CTHT_0015950 (ATP citrate synthase), Chaetomium thermophilum

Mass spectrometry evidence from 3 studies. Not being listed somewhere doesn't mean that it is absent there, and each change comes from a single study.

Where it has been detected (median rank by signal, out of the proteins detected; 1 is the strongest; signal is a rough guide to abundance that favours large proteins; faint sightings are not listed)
  mycelium  rank 21 of 3700 (1 study)
  cultured cells  rank 32 of 5000 (1 study)

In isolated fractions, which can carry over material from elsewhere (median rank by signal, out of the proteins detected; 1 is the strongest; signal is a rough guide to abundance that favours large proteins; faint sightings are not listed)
  cultured cells, high-molecular-weight SEC fractions  rank 9 of 3000 (1 study)